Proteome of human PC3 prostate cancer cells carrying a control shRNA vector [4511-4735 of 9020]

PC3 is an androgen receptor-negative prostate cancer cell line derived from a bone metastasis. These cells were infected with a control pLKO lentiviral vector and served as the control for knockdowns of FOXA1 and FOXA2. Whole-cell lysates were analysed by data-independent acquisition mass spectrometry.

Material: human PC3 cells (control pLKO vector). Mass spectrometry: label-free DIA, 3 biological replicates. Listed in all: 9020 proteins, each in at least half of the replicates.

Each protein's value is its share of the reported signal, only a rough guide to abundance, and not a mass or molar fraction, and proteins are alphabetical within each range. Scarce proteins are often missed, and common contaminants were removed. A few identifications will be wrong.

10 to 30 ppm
{"Gene name": "ACVR1", "Description": "Activin receptor type-1"}
{"Gene name": "ADPGK", "Description": "ADP-dependent glucokinase"}
{"Gene name": "AFG2B", "Description": "ATPase family gene 2 protein homolog B"}
{"Gene name": "AKAP9", "Description": "A-kinase anchor protein 9"}
{"Gene name": "AMDHD2", "Description": "N-acetylglucosamine-6-phosphate deacetylase"}
{"Gene name": "ANKHD1", "Description": "Ankyrin repeat and KH domain-containing protein 1"}
{"Gene name": "ANKRD40", "Description": "Ankyrin repeat domain-containing protein 40"}
{"Gene name": "ARMC8", "Description": "Armadillo repeat-containing protein 8"}
{"Gene name": "ARMH3", "Description": "Armadillo-like helical domain-containing protein 3"}
{"Gene name": "ASB1", "Description": "Ankyrin repeat and SOCS box protein 1"}
{"Gene name": "ATP6AP2", "Description": "Renin receptor"}
{"Gene name": "ATPAF2", "Description": "ATP synthase mitochondrial F1 complex assembly factor 2"}
{"Gene name": "ATXN7L3B", "Description": "Ataxin-7-like protein 3B"}
{"Gene name": "B3GALT6", "Description": "Beta-1,3-galactosyltransferase 6"}
{"Gene name": "B4GALT7", "Description": "Beta-1,4-galactosyltransferase 7"}
{"Gene name": "BBX", "Description": "HMG box transcription factor BBX"}
{"Gene name": "BDH2", "Description": "Dehydrogenase/reductase SDR family member 6"}
{"Gene name": "BLOC1S1", "Description": "Biogenesis of lysosome-related organelles complex 1 subunit 1"}
{"Gene name": "BLOC1S4", "Description": "Biogenesis of lysosome-related organelles complex 1 subunit 4"}
{"Gene name": "BNIP1", "Description": "Vesicle transport protein SEC20"}
{"Gene name": "BRAT1", "Description": "Integrator complex assembly factor BRAT1"}
{"Gene name": "BSDC1", "Description": "BSD domain-containing protein 1"}
{"Gene name": "C1orf122", "Description": "Uncharacterized protein C1orf122"}
{"Gene name": "CASP4", "Description": "Caspase-4"}
{"Gene name": "CASTOR2", "Description": "Cytosolic arginine sensor for mTORC1 subunit 2"}
{"Gene name": "CBFB", "Description": "Core-binding factor subunit beta"}
{"Gene name": "CCDC127", "Description": "Coiled-coil domain-containing protein 127"}
{"Gene name": "CD99L2", "Description": "CD99 antigen-like protein 2"}
{"Gene name": "CDAN1", "Description": "Codanin-1"}
{"Gene name": "CDC34", "Description": "Ubiquitin-conjugating enzyme E2 R1"}
{"Gene name": "CDC42BPA", "Description": "Serine/threonine-protein kinase MRCK alpha"}
{"Gene name": "CDK4", "Description": "Cyclin-dependent kinase 4"}
{"Gene name": "CEP41", "Description": "Centrosomal protein of 41 kDa"}
{"Gene name": "CERS6", "Description": "Ceramide synthase 6"}
{"Gene name": "CFAP36", "Description": "Cilia- and flagella-associated protein 36"}
{"Gene name": "CHD8", "Description": "Chromodomain-helicase-DNA-binding protein 8"}
{"Gene name": "CHURC1", "Description": "Protein Churchill"}
{"Gene name": "CLCN2", "Description": "Chloride channel protein 2"}
{"Gene name": "CMC4", "Description": "Cx9C motif-containing protein 4"}
{"Gene name": "COG8", "Description": "Conserved oligomeric Golgi complex subunit 8"}
{"Gene name": "COL4A1", "Description": "Collagen alpha-1(IV) chain"}
{"Gene name": "CPQ", "Description": "Carboxypeptidase Q"}
{"Gene name": "DAGLB", "Description": "Diacylglycerol lipase-beta"}
{"Gene name": "DAPK3", "Description": "Death-associated protein kinase 3"}
{"Gene name": "DAXX", "Description": "Death domain-associated protein 6"}
{"Gene name": "DDX31", "Description": "ATP-dependent DNA helicase DDX31"}
{"Gene name": "DECR2", "Description": "Peroxisomal 2,4-dienoyl-CoA reductase [(3E)-enoyl-CoA-producing]"}
{"Gene name": "DFFB", "Description": "DNA fragmentation factor subunit beta"}
{"Gene name": "DGUOK", "Description": "Deoxyguanosine kinase, mitochondrial"}
{"Gene name": "DHRS1", "Description": "Dehydrogenase/reductase SDR family member 1"}
{"Gene name": "DHRS11", "Description": "Dehydrogenase/reductase SDR family member 11"}
{"Gene name": "DHTKD1", "Description": "2-oxoadipate dehydrogenase complex component E1"}
{"Gene name": "DHX8", "Description": "ATP-dependent RNA helicase DHX8"}
{"Gene name": "DTNBP1", "Description": "Dysbindin"}
{"Gene name": "DYM", "Description": "Dymeclin"}
{"Gene name": "EEFSEC", "Description": "Selenocysteine-specific elongation factor"}
{"Gene name": "EFCAB14", "Description": "EF-hand calcium-binding domain-containing protein 14"}
{"Gene name": "EFR3A", "Description": "Protein EFR3 homolog A"}
{"Gene name": "EMC10", "Description": "ER membrane protein complex subunit 10"}
{"Gene name": "ENGASE", "Description": "Cytosolic endo-beta-N-acetylglucosaminidase"}
{"Gene name": "EP300", "Description": "Histone acetyltransferase p300"}
{"Gene name": "ERICH5", "Description": "Glutamate-rich protein 5"}
{"Gene name": "ESRP1", "Description": "Epithelial splicing regulatory protein 1"}
{"Gene name": "F2R", "Description": "Proteinase-activated receptor 1"}
{"Gene name": "FAM107B", "Description": "Protein FAM107B"}
{"Gene name": "FBXW9", "Description": "F-box/WD repeat-containing protein 9"}
{"Gene name": "FMNL1", "Description": "Formin-like protein 1"}
{"Gene name": "GDPD1", "Description": "Lysophospholipase D GDPD1"}
{"Gene name": "GINS3", "Description": "DNA replication complex GINS protein PSF3"}
{"Gene name": "GLIPR2", "Description": "Golgi-associated plant pathogenesis-related protein 1"}
{"Gene name": "GPAT4", "Description": "Glycerol-3-phosphate acyltransferase 4"}
{"Gene name": "GPATCH4", "Description": "G patch domain-containing protein 4"}
{"Gene name": "GTF2H1", "Description": "General transcription factor IIH subunit 1"}
{"Gene name": "GULP1", "Description": "PTB domain-containing engulfment adapter protein 1"}
{"Gene name": "HERC1", "Description": "Probable E3 ubiquitin-protein ligase HERC1"}
{"Gene name": "HIKESHI", "Description": "Protein Hikeshi"}
{"Gene name": "IL10RB", "Description": "Interleukin-10 receptor subunit beta"}
{"Gene name": "IL1RAP", "Description": "Interleukin-1 receptor accessory protein"}
{"Gene name": "INTS8", "Description": "Integrator complex subunit 8"}
{"Gene name": "IRAK1", "Description": "Interleukin-1 receptor-associated kinase 1"}
{"Gene name": "IRF2BP1", "Description": "Interferon regulatory factor 2-binding protein 1"}
{"Gene name": "JMJD1C", "Description": "Probable JmjC domain-containing histone demethylation protein 2C"}
{"Gene name": "KBTBD4", "Description": "Kelch repeat and BTB domain-containing protein 4"}
{"Gene name": "KCTD5", "Description": "BTB/POZ domain-containing protein KCTD5"}
{"Gene name": "KEAP1", "Description": "Kelch-like ECH-associated protein 1"}
{"Gene name": "KIAA2013", "Description": "Uncharacterized protein KIAA2013"}
{"Gene name": "KIF5C", "Description": "Kinesin heavy chain isoform 5C"}
{"Gene name": "KIRREL1", "Description": "Kin of IRRE-like protein 1"}
{"Gene name": "KMT2A", "Description": "Histone-lysine N-methyltransferase 2A"}
{"Gene name": "KYAT1", "Description": "Kynurenine--oxoglutarate transaminase 1"}
{"Gene name": "LETMD1", "Description": "LETM1 domain-containing protein 1"}
{"Gene name": "LOXL2", "Description": "Lysyl oxidase homolog 2"}
{"Gene name": "M6PR", "Description": "Cation-dependent mannose-6-phosphate receptor"}
{"Gene name": "MAD1L1", "Description": "Mitotic spindle assembly checkpoint protein MAD1"}
{"Gene name": "MALSU1", "Description": "Mitochondrial assembly of ribosomal large subunit protein 1"}
{"Gene name": "MAN1A1", "Description": "Mannosyl-oligosaccharide 1,2-alpha-mannosidase IA"}
{"Gene name": "MAPDA", "Description": "N6-Methyl-AMP deaminase"}
{"Gene name": "MBD3", "Description": "Methyl-CpG-binding domain protein 3"}
{"Gene name": "MCMBP", "Description": "Mini-chromosome maintenance complex-binding protein"}
{"Gene name": "MEA1", "Description": "Male-enhanced antigen 1"}
{"Gene name": "MED13", "Description": "Mediator of RNA polymerase II transcription subunit 13"}
{"Gene name": "MELTF", "Description": "Melanotransferrin"}
{"Gene name": "MEN1", "Description": "Menin"}
{"Gene name": "MFSD5", "Description": "Molybdate-anion transporter"}
{"Gene name": "MIB1", "Description": "E3 ubiquitin-protein ligase MIB1"}
{"Gene name": "MICAL3", "Description": "[F-actin]-monooxygenase MICAL3"}
{"Gene name": "MICU1", "Description": "Calcium uptake protein 1, mitochondrial"}
{"Gene name": "MMUT", "Description": "Methylmalonyl-CoA mutase, mitochondrial"}
{"Gene name": "MOV10", "Description": "Helicase MOV-10"}
{"Gene name": "MPC2", "Description": "Mitochondrial pyruvate carrier 2"}
{"Gene name": "MRPL28", "Description": "Large ribosomal subunit protein bL28m"}
{"Gene name": "MRPL35", "Description": "Large ribosomal subunit protein bL35m"}
{"Gene name": "MRPL48", "Description": "Large ribosomal subunit protein mL48"}
{"Gene name": "MRPL55", "Description": "Large ribosomal subunit protein mL55"}
{"Gene name": "MST1R", "Description": "Macrophage-stimulating protein receptor"}
{"Gene name": "MTG2", "Description": "Mitochondrial ribosome-associated GTPase 2"}
{"Gene name": "MTHFS", "Description": "5-formyltetrahydrofolate cyclo-ligase"}
{"Gene name": "MTMR12", "Description": "Myotubularin-related protein 12"}
{"Gene name": "MTMR14", "Description": "Phosphatidylinositol-3,5-bisphosphate 3-phosphatase MTMR14"}
{"Gene name": "MTNAP1", "Description": "Mitochondrial nucleoid-associated protein 1"}
{"Gene name": "MYCBP2", "Description": "E3 ubiquitin-protein ligase MYCBP2"}
{"Gene name": "NAAA", "Description": "N-acylethanolamine-hydrolyzing acid amidase"}
{"Gene name": "NAT1", "Description": "Arylamine N-acetyltransferase 1"}
{"Gene name": "NCBP3", "Description": "Nuclear cap-binding protein subunit 3"}
{"Gene name": "NDC1", "Description": "Nucleoporin NDC1"}
{"Gene name": "NDC80", "Description": "Kinetochore protein NDC80 homolog"}
{"Gene name": "NDUFA7", "Description": "NADH dehydrogenase [ubiquinone] 1 alpha subcomplex subunit 7"}
{"Gene name": "NKAP", "Description": "NF-kappa-B-activating protein"}
{"Gene name": "NOM1", "Description": "Nucleolar MIF4G domain-containing protein 1"}
{"Gene name": "NOTCH2", "Description": "Neurogenic locus notch homolog protein 2"}
{"Gene name": "NSL1", "Description": "Kinetochore-associated protein NSL1 homolog"}
{"Gene name": "OARD1", "Description": "ADP-ribose glycohydrolase OARD1"}
{"Gene name": "OBSL1", "Description": "Obscurin-like protein 1"}
{"Gene name": "PARP9", "Description": "Protein mono-ADP-ribosyltransferase PARP9"}
{"Gene name": "PATJ", "Description": "InaD-like protein"}
{"Gene name": "PCMTD2", "Description": "Protein-L-isoaspartate O-methyltransferase domain-containing protein 2"}
{"Gene name": "PCTP", "Description": "Phosphatidylcholine transfer protein"}
{"Gene name": "PDCD2", "Description": "Programmed cell death protein 2"}
{"Gene name": "PET117", "Description": "Protein PET117 homolog, mitochondrial"}
{"Gene name": "PEX6", "Description": "Peroxisomal ATPase PEX6"}
{"Gene name": "PHKA2", "Description": "Phosphorylase b kinase regulatory subunit alpha, liver isoform"}
{"Gene name": "PHYH", "Description": "Phytanoyl-CoA dioxygenase, peroxisomal"}
{"Gene name": "PI4KB", "Description": "Phosphatidylinositol 4-kinase beta"}
{"Gene name": "PIGG", "Description": "GPI ethanolamine phosphate transferase 2, catalytic subunit"}
{"Gene name": "PIP4K2B", "Description": "Phosphatidylinositol 5-phosphate 4-kinase type-2 beta"}
{"Gene name": "PITPNM1", "Description": "Membrane-associated phosphatidylinositol transfer protein 1"}
{"Gene name": "PLCD1", "Description": "1-phosphatidylinositol 4,5-bisphosphate phosphodiesterase delta-1"}
{"Gene name": "PLEK2", "Description": "Pleckstrin-2"}
{"Gene name": "PLPP3", "Description": "Phospholipid phosphatase 3"}
{"Gene name": "PLRG1", "Description": "Pleiotropic regulator 1"}
{"Gene name": "POLR3D", "Description": "DNA-directed RNA polymerase III subunit RPC4"}
{"Gene name": "POP7", "Description": "Ribonuclease P protein subunit p20"}
{"Gene name": "PRIM2", "Description": "DNA primase large subunit"}
{"Gene name": "PRKCZ", "Description": "Protein kinase C zeta type"}
{"Gene name": "PRR36", "Description": "Proline-rich protein 36"}
{"Gene name": "PRUNE1", "Description": "Exopolyphosphatase PRUNE1"}
{"Gene name": "PTPMT1", "Description": "Phosphatidylglycerophosphatase and protein-tyrosine phosphatase 1"}
{"Gene name": "PUS3", "Description": "tRNA pseudouridine(38/39) synthase"}
{"Gene name": "RABEP1", "Description": "Rab GTPase-binding effector protein 1"}
{"Gene name": "RABIF", "Description": "Guanine nucleotide exchange factor MSS4"}
{"Gene name": "RAP2C", "Description": "Ras-related protein Rap-2c"}
{"Gene name": "RBIS", "Description": "Ribosomal biogenesis factor"}
{"Gene name": "RFK", "Description": "Riboflavin kinase"}
{"Gene name": "RIC1", "Description": "Guanine nucleotide exchange factor subunit RIC1"}
{"Gene name": "RICTOR", "Description": "Rapamycin-insensitive companion of mTOR"}
{"Gene name": "RNF25", "Description": "E3 ubiquitin-protein ligase RNF25"}
{"Gene name": "RNF31", "Description": "E3 ubiquitin-protein ligase RNF31"}
{"Gene name": "RSBN1", "Description": "Lysine-specific demethylase 9"}
{"Gene name": "RTN3", "Description": "Reticulon-3"}
{"Gene name": "RWDD1", "Description": "RWD domain-containing protein 1"}
{"Gene name": "SAP30", "Description": "Histone deacetylase complex subunit SAP30"}
{"Gene name": "SCO2", "Description": "Protein SCO2 homolog, mitochondrial"}
{"Gene name": "SELENOT", "Description": "Thioredoxin reductase-like selenoprotein T"}
{"Gene name": "SEPSECS", "Description": "O-phosphoseryl-tRNA(Sec) selenium transferase"}
{"Gene name": "SERGEF", "Description": "Secretion-regulating guanine nucleotide exchange factor"}
{"Gene name": "SH2D4A", "Description": "SH2 domain-containing protein 4A"}
{"Gene name": "SH3BGRL2", "Description": "SH3 domain-binding glutamic acid-rich-like protein 2"}
{"Gene name": "SLC2A6", "Description": "Solute carrier family 2, facilitated glucose transporter member 6"}
{"Gene name": "SMAP", "Description": "Small acidic protein"}
{"Gene name": "SMARCD1", "Description": "SWI/SNF-related matrix-associated actin-dependent regulator of chromatin subfamily D member 1"}
{"Gene name": "SMCR8", "Description": "Guanine nucleotide exchange protein SMCR8"}
{"Gene name": "SOAT1", "Description": "Sterol O-acyltransferase 1"}
{"Gene name": "SPOUT1", "Description": "28S rRNA (uridine-N(3))-methyltransferase"}
{"Gene name": "SPRED1", "Description": "Sprouty-related, EVH1 domain-containing protein 1"}
{"Gene name": "SRGAP1", "Description": "SLIT-ROBO Rho GTPase-activating protein 1"}
{"Gene name": "SRGAP2", "Description": "SLIT-ROBO Rho GTPase-activating protein 2"}
{"Gene name": "SSBP4", "Description": "Single-stranded DNA-binding protein 4"}
{"Gene name": "STAG1", "Description": "Cohesin subunit SA-1"}
{"Gene name": "STX18", "Description": "Syntaxin-18"}
{"Gene name": "STYX", "Description": "Serine/threonine/tyrosine-interacting protein"}
{"Gene name": "SUMO2", "Description": "Small ubiquitin-related modifier 2"}
{"Gene name": "SVIP", "Description": "Small VCP/p97-interacting protein"}
{"Gene name": "TANGO6", "Description": "Transport and Golgi organization protein 6 homolog"}
{"Gene name": "TMCC3", "Description": "Transmembrane and coiled-coil domain protein 3"}
{"Gene name": "TMEM135", "Description": "Transmembrane protein 135"}
{"Gene name": "TOR2A", "Description": "Torsin-2A"}
{"Gene name": "TP53BP2", "Description": "Apoptosis-stimulating of p53 protein 2"}
{"Gene name": "TRIM27", "Description": "Zinc finger protein RFP"}
{"Gene name": "TRIM5", "Description": "Tripartite motif-containing protein 5"}
{"Gene name": "TRMT1L", "Description": "tRNA (guanine(27)-N(2))-dimethyltransferase"}
{"Gene name": "TRRAP", "Description": "Transformation/transcription domain-associated protein"}
{"Gene name": "TSPAN15", "Description": "Tetraspanin-15"}
{"Gene name": "TTC38", "Description": "Tetratricopeptide repeat protein 38"}
{"Gene name": "TTK", "Description": "Dual specificity protein kinase TTK"}
{"Gene name": "TUT1", "Description": "Speckle targeted PIP5K1A-regulated poly(A) polymerase"}
{"Gene name": "UBAC1", "Description": "Ubiquitin-associated domain-containing protein 1"}
{"Gene name": "UFSP2", "Description": "Ufm1-specific protease 2"}
{"Gene name": "USE1", "Description": "Vesicle transport protein USE1"}
{"Gene name": "USP25", "Description": "Ubiquitin carboxyl-terminal hydrolase 25"}
{"Gene name": "USP42", "Description": "Ubiquitin carboxyl-terminal hydrolase 42"}
{"Gene name": "WDR54", "Description": "WD repeat-containing protein 54"}
{"Gene name": "WDR7", "Description": "WD repeat-containing protein 7"}
{"Gene name": "WIPF2", "Description": "WAS/WASL-interacting protein family member 2"}
{"Gene name": "XPC", "Description": "DNA repair protein complementing XP-C cells"}
{"Gene name": "ZC3H18", "Description": "Zinc finger CCCH domain-containing protein 18"}
{"Gene name": "ZC3H7B", "Description": "Zinc finger CCCH domain-containing protein 7B"}
{"Gene name": "ZCCHC8", "Description": "Zinc finger CCHC domain-containing protein 8"}
{"Gene name": "ZDHHC21", "Description": "Palmitoyltransferase ZDHHC21"}
{"Gene name": "ZDHHC5", "Description": "Palmitoyltransferase ZDHHC5"}
{"Gene name": "ZMYM3", "Description": "Zinc finger MYM-type protein 3"}
{"Gene name": "ZNF330", "Description": "Zinc finger protein 330"}
{"Gene name": "ZNF428", "Description": "Zinc finger protein 428"}
{"Gene name": "ZNFX1", "Description": "NFX1-type zinc finger-containing protein 1"}
{"Gene name": "ZNHIT2", "Description": "Zinc finger HIT domain-containing protein 2"}
{"Gene name": "ZSWIM8", "Description": "Zinc finger SWIM domain-containing protein 8"}